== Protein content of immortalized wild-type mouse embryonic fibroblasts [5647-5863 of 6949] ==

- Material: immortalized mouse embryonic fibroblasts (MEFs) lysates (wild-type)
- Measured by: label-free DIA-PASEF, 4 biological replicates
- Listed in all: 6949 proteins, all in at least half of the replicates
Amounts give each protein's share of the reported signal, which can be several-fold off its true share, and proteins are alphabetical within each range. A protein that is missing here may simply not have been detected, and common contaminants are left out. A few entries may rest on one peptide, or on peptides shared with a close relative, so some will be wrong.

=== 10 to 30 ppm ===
- Aar2 (Protein AAR2 homolog) [Q9D2V5]
- Agap1 (Arf-GAP with GTPase, ANK repeat and PH domain-containing protein 1) [Q8BXK8]
- Ajuba (LIM domain-containing protein ajuba) [Q91XC0]
- Alg3 (Dol-P-Man:Man(5)GlcNAc(2)-PP-Dol alpha-1,3-mannosyltransferase) [Q8K2A8]
- Alg6 (Dolichyl pyrophosphate Man9GlcNAc2 alpha-1,3-glucosyltransferase) [Q3TAE8]
- Alx1 (ALX homeobox protein 1) [Q8C8B0]
- Amph (Amphiphysin) [Q7TQF7]
- ANAPC10 (Anaphase-promoting complex subunit 10) [Q2YDH1]
- Anapc13 (Anaphase-promoting complex subunit 13) [Q8R034]
- Apc (Adenomatous polyposis coli protein) [Q61315]
- Appbp2 (Amyloid protein-binding protein 2) [Q9DAX9]
- Arid4b (AT-rich interactive domain-containing protein 4B) [A2CG63]
- Arih2 (E3 ubiquitin-protein ligase ARIH2) [Q9Z1K6]
- Arl14ep (ARL14 effector protein) [Q8BIX3]
- Arl6ip4 (ADP-ribosylation factor-like protein 6-interacting protein 4) [Q9JM93]
- Arxes1/Arxes2 (Adipocyte-related X-chromosome expressed sequence 1) [C0HK79]
- Aspm (Abnormal spindle-like microcephaly-associated protein homolog) [Q8CJ27]
- Atp7a (Copper-transporting ATPase 1) [Q64430]
- Atp9b (Probable phospholipid-transporting ATPase IIB) [P98195]
- B3galt6 (Beta-1,3-galactosyltransferase 6) [Q91Z92]
- B3GNT2 (N-acetyllactosaminide beta-1,3-N-acetylglucosaminyltransferase 2) [Q9Z222]
- Baiap2l1 (BAR/IMD domain-containing adapter protein 2-like 1) [Q9DBJ3]
- Bckdhb (2-oxoisovalerate dehydrogenase subunit beta, mitochondrial) [Q6P3A8]
- Bcs1l (Mitochondrial chaperone BCS1) [Q9CZP5]
- Bin3 (Bridging integrator 3) [Q9JI08]
- Bmp2k (BMP-2-inducible protein kinase) [Q91Z96]
- C1qtnf6 (Complement C1q tumor necrosis factor-related protein 6) [Q6IR41]
- Cbx4 (E3 SUMO-protein ligase CBX4) [O55187]
- Cdkn1a (Cyclin-dependent kinase inhibitor 1) [P39689]
- Chd7 (Chromodomain-helicase-DNA-binding protein 7) [A2AJK6]
- Cibar1 (CBY1-interacting BAR domain-containing protein 1) [Q8BP22]
- Cir1 (Corepressor interacting with RBPJ 1) [Q9DA19]
- Ckap2 (Cytoskeleton-associated protein 2) [Q3V1H1]
- Clasrp (CLK4-associating serine/arginine rich protein) [Q8CFC7]
- Clcn4 (H(+)/Cl(-) exchange transporter 4) [Q61418]
- Cmtm6 (CKLF-like MARVEL transmembrane domain-containing protein 6) [Q9CZ69]
- Cmtr2 (Cap-specific mRNA (nucleoside-2'-O-)-methyltransferase 2) [Q8BWQ4]
- Col8a1 (Collagen alpha-1(VIII) chain) [Q00780]
- Cradd (Death domain-containing protein CRADD) [O88843]
- Creg1 (Protein CREG1) [O88668]
- Crtc1 (CREB-regulated transcription coactivator 1) [Q68ED7]
- Cyp1b1 (Cytochrome P450 1B1) [Q64429]
- Dcaf13 (DDB1- and CUL4-associated factor 13) [Q6PAC3]
- Dctpp1 (dCTP pyrophosphatase 1) [Q9QY93]
- Dhx40 (Probable ATP-dependent RNA helicase DHX40) [Q6PE54]
- Dnlz (DNL-type zinc finger protein) [Q9D113]
- Dnttip1 (Deoxynucleotidyltransferase terminal-interacting protein 1) [Q99LB0]
- Dpy19l3 (Protein C-mannosyl-transferase DPY19L3) [Q71B07]
- Dtl (Denticleless protein homolog) [Q3TLR7]
- Eeig2 (EEIG family member 2) [Q8BQS4]
- Ell (RNA polymerase II elongation factor ELL) [O08856]
- Emb (Embigin) [P21995]
- Emc10 (ER membrane protein complex subunit 10) [Q3TAS6]
- Eya4 (Protein phosphatase EYA4) [Q9Z191]
- FBXO9 (F-box only protein 9) [Q3ZBT2]
- Ferry3 (FERRY endosomal RAB5 effector complex subunit 3) [Q91YN0]
- Fgd1 (FYVE, RhoGEF and PH domain-containing protein 1) [P52734]
- Fig4 (Polyphosphoinositide phosphatase) [Q91WF7]
- Fmnl2 (Formin-like protein 2) [A2APV2]
- Foxo3 (Forkhead box protein O3) [Q9WVH4]
- Frs2 (Fibroblast growth factor receptor substrate 2) [Q8C180]
- Fut11 (GDP-fucose protein O-fucosyltransferase 4) [Q8BHC9]
- Fut8 (Alpha-(1,6)-fucosyltransferase) [Q9WTS2]
- Fv1 (Friend virus susceptibility protein 1) [P70213]
- Gemin6 (Gem-associated protein 6) [Q9CX53]
- GHR (Growth hormone receptor) [O46600]
- Hdac8 (Histone deacetylase 8) [Q8VH37]
- Hjurp (Holliday junction recognition protein) [Q6PG16]
- Hltf (Helicase-like transcription factor) [Q6PCN7]
- Hmgn5 (High mobility group nucleosome-binding domain-containing protein 5) [Q9JL35]
- Hoxc10 (Homeobox protein Hox-C10) [P31257]
- Il1rl1 (Interleukin-1 receptor-like 1) [P14719]
- Ints2 (Integrator complex subunit 2) [Q80UK8]
- Ints5 (Integrator complex subunit 5) [Q8CHT3]
- Ints9 (Integrator complex subunit 9) [Q8K114]
- Isca1 (Iron-sulfur cluster assembly 1 homolog, mitochondrial) [Q9D924]
- Itfg1 (T-cell immunomodulatory protein) [Q99KW9]
- JUN (Transcription factor Jun) [O77627]
- JUND (Transcription factor JunD) [A7YY54]
- Klhdc9 (Kelch domain-containing protein 9) [Q3USL1]
- Knop1 (Lysine-rich nucleolar protein 1) [Q9Z2Q2]
- Krt19 (Keratin, type I cytoskeletal 19) [P19001]
- Kyat3 (Kynurenine--oxoglutarate transaminase 3) [Q71RI9]
- LAMTOR4 (Ragulator complex protein LAMTOR4) [Q2M2U3]
- Limch1 (LIM and calponin homology domains-containing protein 1) [Q3UH68]
- Lipt1 (Lipoyl amidotransferase LIPT1, mitochondrial) [Q8VCM4]
- Llgl2 (LLGL scribble cell polarity complex component 2) [Q3TJ91]
- Lpin1 (Phosphatidate phosphatase LPIN1) [Q91ZP3]
- Lpin3 (Phosphatidate phosphatase LPIN3) [Q99PI4]
- Ltbp1 (Latent-transforming growth factor beta-binding protein 1) [Q8CG19]
- Ly6c1 (Lymphocyte antigen 6C1) [P0CW02]
- Lztr1 (Leucine-zipper-like transcriptional regulator 1) [Q9CQ33]
- Mad2l1bp (MAD2L1-binding protein) [Q9DCX1]
- Mb21d2 (Nucleotidyltransferase MB21D2) [Q8C525]
- Med13 (Mediator of RNA polymerase II transcription subunit 13) [Q5SWW4]
- Med28 (Mediator of RNA polymerase II transcription subunit 28) [Q920D3]
- Metap1d (Methionine aminopeptidase 1D, mitochondrial) [Q9CPW9]
- Mmaa (Methylmalonic aciduria type A homolog, mitochondrial) [Q8C7H1]
- Mms22l (Protein MMS22-like) [B1AUR6]
- Mocs1 (Molybdenum cofactor biosynthesis protein 1) [Q5RKZ7]
- Mrgprf (Mas-related G-protein coupled receptor member F) [Q8VCJ6]
- Mtfr1 (Mitochondrial fission regulator 1) [Q99MB2]
- Mtfr2 (Mitochondrial fission regulator 2) [Q8VED8]
- Mtif3 (Translation initiation factor IF-3, mitochondrial) [Q9CZD5]
- Mul1 (Mitochondrial ubiquitin ligase activator of NFKB 1) [Q8VCM5]
- Naf1 (H/ACA ribonucleoprotein complex non-core subunit NAF1) [Q3UMQ8]
- Nbn (Nibrin) [Q9R207]
- Ncoa2 (Nuclear receptor coactivator 2) [Q61026]
- Ndufaf5 (Arginine-hydroxylase NDUFAF5, mitochondrial) [A2APY7]
- Nek4 (Serine/threonine-protein kinase Nek4) [Q9Z1J2]
- Ngrn (Neugrin) [Q99KS2]
- Nkiras2 (NF-kappa-B inhibitor-interacting Ras-like protein 2) [Q9CR56]
- Nmnat3 (Nicotinamide/nicotinic acid mononucleotide adenylyltransferase 3) [Q99JR6]
- Nol11 (Nucleolar protein 11) [Q8BJW5]
- Nr2c2 (Nuclear receptor subfamily 2 group C member 2) [P49117]
- Nrbp2 (Nuclear receptor-binding protein 2) [Q91V36]
- NSA2 (Ribosome biogenesis protein NSA2 homolog) [Q3SX11]
- Nsl1 (Kinetochore-associated protein NSL1 homolog) [Q8K305]
- Nudt8 (Mitochondrial coenzyme A diphosphatase NUDT8) [Q9CR24]
- Numa1 (Nuclear mitotic apparatus protein 1) [E9Q7G0]
- Oas1a (2'-5'-oligoadenylate synthase 1A) [P11928]
- Osmr (Oncostatin-M-specific receptor subunit beta) [O70458]
- P2rx7 (P2X purinoceptor 7) [Q9Z1M0]
- Pacc1 (Proton-activated chloride channel) [Q9D771]
- Pald1 (Paladin) [P70261]
- Pank2 (Pantothenate kinase 2, mitochondrial) [Q7M753]
- Pcif1 (mRNA (2'-O-methyladenosine-N(6)-)-methyltransferase) [P59114]
- Pdcd2 (Programmed cell death protein 2) [P46718]
- Pdp2 ([Pyruvate dehydrogenase [acetyl-transferring]]-phosphatase 2, mitochondrial) [Q504M2]
- Peg10 (Retrotransposon-derived protein PEG10) [Q7TN75]
- Pfkfb4 (6-phosphofructo-2-kinase/fructose-2,6-bisphosphatase 4) [Q6DTY7]
- Pkia (cAMP-dependent protein kinase inhibitor alpha) [P63248]
- Pknox1 (Homeobox protein PKNOX1) [O70477]
- Plcl1 (Inactive phospholipase C-like protein 1) [Q3USB7]
- Plekhh2 (Pleckstrin homology domain-containing family H member 2) [Q8C115]
- Polr3c (DNA-directed RNA polymerase III subunit RPC3) [Q9D483]
- Polr3e (DNA-directed RNA polymerase III subunit RPC5) [Q9CZT4]
- Pomp (Proteasome maturation protein) [Q9CQT5]
- Prxl2a (Peroxiredoxin-like 2A) [Q9CYH2]
- PTDSS1 (Phosphatidylserine synthase 1) [Q2KHY9]
- Ptx3 (Pentraxin-related protein PTX3) [P48759]
- Pum3 (Pumilio homolog 3) [Q8BKS9]
- Pxylp1 (2-phosphoxylose phosphatase 1) [Q8BHA9]
- Pyroxd1 (Pyridine nucleotide-disulfide oxidoreductase domain-containing protein 1) [Q3TMV7]
- Rab11a (Ras-related protein Rab-11A) [P62492]
- Rabl2 (Rab-like protein 2A) [E9Q9D5]
- Rbbp6 (E3 ubiquitin-protein ligase RBBP6) [P97868]
- Rbm47 (RNA-binding protein 47) [Q91WT8]
- Retreg1 (Reticulophagy regulator 1) [Q8VE91]
- Rhob (Rho-related GTP-binding protein RhoB) [P62746]
- Rnaseh2c (Ribonuclease H2 subunit C) [Q9CQ18]
- Rnf115 (E3 ubiquitin-protein ligase RNF115) [Q9D0C1]
- Rnf121 (E3 ubiquitin ligase Rnf121) [Q8R1Z9]
- Rnf26 (E3 ubiquitin-protein ligase RNF26) [Q8BUH7]
- Ropn1l (Ropporin-1-like protein) [Q9EQ00]
- Rpf2 (Ribosome production factor 2 homolog) [Q9JJ80]
- Rufy2 (RUN and FYVE domain-containing protein 2) [Q8R4C2]
- S1pr2 (Sphingosine 1-phosphate receptor 2) [P52592]
- Sap18 (Histone deacetylase complex subunit SAP18) [O55128]
- Sapcd2 (Suppressor APC domain-containing protein 2) [Q9D818]
- Saysd1 (SAYSvFN domain-containing protein 1) [Q8K190]
- Sesn3 (Sestrin-3) [Q9CYP7]
- Sharpin (Sharpin) [Q91WA6]
- Shq1 (Protein SHQ1 homolog) [Q7TMX5]
- Shroom4 (Protein Shroom4) [Q1W617]
- Ska3 (SKA complex subunit 3) [Q8C263]
- Slc20a2 (Sodium-dependent phosphate transporter 2) [Q80UP8]
- Slc31a1 (High affinity copper uptake protein 1) [Q8K211]
- Slc39a14 (Metal cation symporter ZIP14) [Q75N73]
- Slc6a8 (Sodium- and chloride-dependent creatine transporter 1) [Q8VBW1]
- Smarcd2 (SWI/SNF-related matrix-associated actin-dependent regulator of chromatin subfamily D member 2) [Q99JR8]
- Snrnp27 (U4/U6.U5 small nuclear ribonucleoprotein 27 kDa protein) [Q8K194]
- Sp3 (Transcription factor Sp3) [O70494]
- Spg11 (Spatacsin) [Q3UHA3]
- Spty2d1 (Protein SPT2 homolog) [Q68FG3]
- Srgap3 (SLIT-ROBO Rho GTPase-activating protein 3) [Q812A2]
- Steap3 (Metalloreductase STEAP3) [Q8CI59]
- Stx3 (Syntaxin-3) [Q64704]
- Stxbp5 (Syntaxin-binding protein 5) [Q8K400]
- Swi5 (DNA repair protein SWI5 homolog) [Q8K3D3]
- Syk (Tyrosine-protein kinase SYK) [P48025]
- Sync (Syncoilin) [Q9EPM5]
- Taf10 (Transcription initiation factor TFIID subunit 10) [Q8K0H5]
- Taf5l (TAF5-like RNA polymerase II p300/CBP-associated factor-associated factor 65 kDa subunit 5L) [Q91WQ5]
- Taf6 (Transcription initiation factor TFIID subunit 6) [Q62311]
- Taf8 (Transcription initiation factor TFIID subunit 8) [Q9EQH4]
- Tbc1d20 (TBC1 domain family member 20) [Q9D9I4]
- Tbc1d23 (TBC1 domain family member 23) [Q8K0F1]
- Tbc1d7 (TBC1 domain family member 7) [Q9D0K0]
- TCAF1 (TRPM8 channel-associated factor 1) [A5PJN5]
- Tinagl1 (Tubulointerstitial nephritis antigen-like) [Q99JR5]
- Tmem201 (Transmembrane protein 201) [A2A8U2]
- Tnrc6a (Trinucleotide repeat-containing gene 6A protein) [Q3UHK8]
- TOMM6 (Mitochondrial import receptor subunit TOM6 homolog) [Q56JY4]
- Tpst1 (Protein-tyrosine sulfotransferase 1) [O70281]
- Traf2 (TNF receptor-associated factor 2) [P39429]
- Trdmt1 (tRNA (cytosine(38)-C(5))-methyltransferase) [O55055]
- Tsen2 (tRNA-splicing endonuclease subunit Sen2) [Q6P7W5]
- Tspyl1 (Testis-specific Y-encoded-like protein 1) [O88852]
- Ttc33 (Tetratricopeptide repeat protein 33) [Q9D6K7]
- Tti2 (TELO2-interacting protein 2) [Q8BGV4]
- Tubgcp6 (Gamma-tubulin complex component 6) [G5E8P0]
- Ube3b (Ubiquitin-protein ligase E3B) [Q9ES34]
- Ube3d (E3 ubiquitin-protein ligase E3D) [Q8BX13]
- Ubp1 (Upstream-binding protein 1) [Q811S7]
- Uqcc5 (Ubiquinol-cytochrome c reductase complex assembly factor 5) [Q8C1Q6]
- Usp40 (Ubiquitin carboxyl-terminal hydrolase 40) [Q8BWR4]
- Utp18 (U3 small nucleolar RNA-associated protein 18 homolog) [Q5SSI6]
- Utp20 (Small subunit processome component 20 homolog) [Q5XG71]
- Utp23 (rRNA-processing protein UTP23 homolog) [Q9CX11]
- Vrk2 (Serine/threonine-protein kinase VRK2) [Q8BN21]
- Wdr59 (GATOR2 complex protein WDR59) [Q8C0M0]
- Wdsub1 (WD repeat, SAM and U-box domain-containing protein 1) [Q9D0I6]
- Whr1 (Winged helix repair factor 1) [Q9JHN8]
- Zc3h8 (Zinc finger CCCH domain-containing protein 8) [Q9JJ48]
- Zcrb1 (Zinc finger CCHC-type and RNA-binding motif-containing protein 1) [Q9CZ96]
- Zfyve27 (Protrudin) [Q3TXX3]